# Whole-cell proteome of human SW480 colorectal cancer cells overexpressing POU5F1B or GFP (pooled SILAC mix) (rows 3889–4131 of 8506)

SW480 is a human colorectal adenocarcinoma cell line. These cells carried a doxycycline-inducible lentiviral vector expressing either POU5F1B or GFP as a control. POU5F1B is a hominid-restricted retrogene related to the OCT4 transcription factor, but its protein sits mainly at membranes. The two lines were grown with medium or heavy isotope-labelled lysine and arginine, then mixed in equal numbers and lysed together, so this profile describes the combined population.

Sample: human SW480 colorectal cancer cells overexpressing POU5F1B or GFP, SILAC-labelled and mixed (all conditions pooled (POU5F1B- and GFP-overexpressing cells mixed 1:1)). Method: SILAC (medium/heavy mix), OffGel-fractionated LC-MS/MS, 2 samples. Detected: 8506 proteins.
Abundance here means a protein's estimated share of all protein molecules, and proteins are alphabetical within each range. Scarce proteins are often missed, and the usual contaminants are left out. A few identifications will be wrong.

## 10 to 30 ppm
AAK1; AASS; ABAT; ABCC1; AKAP9; ALG10B/ALG10; ANAPC1; ANKLE2; ANO6; APP; ARFGAP3; ARFGEF2; ARHGAP12; ARHGAP35; ARIH1; ARPIN; ARRB1; ASMTL; ATP6AP1; BAD; BCAR3; BLM.
BLOC1S4; BORCS7; BRAT1; BST2; BUD13; CALCOCO2; CAMK1; CAV2; CBLL1; CCNA2; CD58; CDKN2AIPNL; CENPF; CEPT1; CERS6; CHD1; CHMP7; CIT; CLDN11; CLDN4/CLDN9/CLDN6; CMC1; CNNM3.
CNOT10; COA6; COG6; COG8; COMMD3-BMI1; COQ6; COQ8B; COX11; CPD; CSNK1G1; DCUN1D3; DEGS1; DERL1; DHX29; DHX33; DHX37; DHX38; DIP2B; DNAJA4; DNM1; DSN1; DUS1L.
DUSP11; DYRK1A; EARS2; ECD; ECE1; ELOA; ELP2; EMC4; EML3; EPB41; ERCC3; ERI3; ESRP1; FAM111A; FAM114A1; FAM177A1; FARP1; FOSL1; FUT8; GALNT12; GCC2; GGPS1.
GTF2A1; GTF3A; H2AZ2/H2AZ1; HAUS6; HAX1; HDAC6; HS2ST1; IER3; IFI30; INCENP; INIP; INTS1; INTS4; ISCA2; KCMF1; KCTD5; KIFBP; KLK6; KXD1; LRRC1; LRRC58; LYRM2.
MAEA; MAP7D1; MCU; MED21; MED24; MED8; MED9; METTL16; MKRN2; MOSPD2; MPHOSPH8; MRM2; MRPL55; MSX1; MT-CYB; MTIF3; MTOR; NAA40; NAF1; NBN; NCALD; NCBP2AS2.
NDUFB7; NEURL4; NFATC2; NFKBIB; NGLY1; NHERF2; NIBAN1; NOL8; NOSTRIN; NPC1; NQO2; NRBF2; NSL1; NSMCE4A; NUDT9; OGFOD3; OSBPL2; PACS1; PALS1; PATL1; PAXX; PDLIM2.
PDPK1/PDPK2P; PDXP; PET100; PGGT1B; PIP4K2B; PIP4P1; PLEKHF2; PMF1; PODXL; PPOX; PPP1R11; PPP1R18; PPP2R5A; PRKCA; PRMT7; PRXL2B; PSME4; PTPN14; PXK; RABGGTB; RAC2; RAF1.
RAP2C; RARS2; RBM5; REEP6; RGS10; RIOK2; RP2; RPAIN; RPRD1A; RRAGA/RRAGB; RSF1; RXRA/RXRG; SCAF11; SCAF4; SDHAF2; SEC14L2; SELENOS; SIL1; SLC25A17; SLC25A19; SLC35F6; SLC44A1.
SLC7A6OS; SNIP1; SNTB2; SORBS3; STING1; SUDS3; SUZ12; TAF6; TAF6L; TASOR; TBC1D22A; TBC1D5; TBCEL; TDP2; TEX30; TIMM17B; TMEM192; TNFAIP2; TRADD; TRAPPC6B; TRIR; TRMT5.
TSPYL1; TTC9; URI1; USP19; USP22; VCPIP1; VIRMA; VPS18; VPS72; VRK2; VWA3B; WAPL; WDR48; WDR54; XIAP; XRN1; YJU2; ZC3H8; ZDHHC13; ZFP36L1; ZNF830; ZNHIT3.
ZWILCH.